**Saccharomyces cerevisiae BIG1, Protein BIG1**

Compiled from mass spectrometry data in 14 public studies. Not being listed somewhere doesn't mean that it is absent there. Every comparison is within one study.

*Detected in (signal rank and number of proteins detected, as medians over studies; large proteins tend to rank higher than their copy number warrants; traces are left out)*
cultured cells: #2300 of 3800 (10 studies, middle half 2100 to 2400)

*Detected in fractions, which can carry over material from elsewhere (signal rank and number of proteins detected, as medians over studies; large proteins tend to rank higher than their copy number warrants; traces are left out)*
cultured cells, ER membranes, Elo3 immunoisolation: #120 of 2100 (1 study)
cultured cells, ER membranes, Rtn1 immunoisolation: #110 of 1600 (1 study)
cultured cells, carbonate-washed membranes: #380 of 2900 (1 study)
cultured cells, crude membranes: #1000 of 3500 (1 study)

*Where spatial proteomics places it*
endoplasmic reticulum: yeast cells

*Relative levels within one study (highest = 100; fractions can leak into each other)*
fractions of cultured cells: ER membranes, Rtn1 immunoisolation 100, carbonate-washed membranes 19, crude membranes 8, whole 3

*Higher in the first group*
nitrogen limitation (C/N 50) vs carbon limitation [Saccharomyces cerevisiae chemostat cultures at dilution rate 0.2 per hour]: 1.4x (n=2)
rrp6 deletion vs wild type, both naive [Saccharomyces cerevisiae BY4741 rrp6 deletion cells vs Saccharomyces cerevisiae BY4741 wild-type cells]: 1.7x (n=4)

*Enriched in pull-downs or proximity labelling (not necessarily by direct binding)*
HA-PUB1 mutant N pull-down vs background control pull-down [anti-HA pull-downs from Saccharomyces cerevisiae cell lysates]: 2x (n=5)

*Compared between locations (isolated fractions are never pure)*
Elo3-isolated ER membranes vs whole cell lysate [Saccharomyces cerevisiae cells expressing Elo3 bait grown in SCD complete medium]: 26x higher (n=3)
Rtn1-isolated ER membranes vs whole cell lysate [Saccharomyces cerevisiae cells expressing Rtn1 bait grown in SCD complete medium]: 23x higher (n=3)